== Os05g0247100 (Chitinase), Oryza sativa ==

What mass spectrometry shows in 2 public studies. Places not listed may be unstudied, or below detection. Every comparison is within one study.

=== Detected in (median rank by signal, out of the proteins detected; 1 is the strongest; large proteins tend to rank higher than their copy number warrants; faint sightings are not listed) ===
seed  #930 of 6000 (1 study)

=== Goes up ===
150 mM NaCl (12 h) vs untreated, in leaves of two-week-old hydroponically grown rice plants: 2× (n=3)

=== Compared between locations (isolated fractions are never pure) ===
seed vs leaf, in Oryza sativa: 4.7× lower (n=3)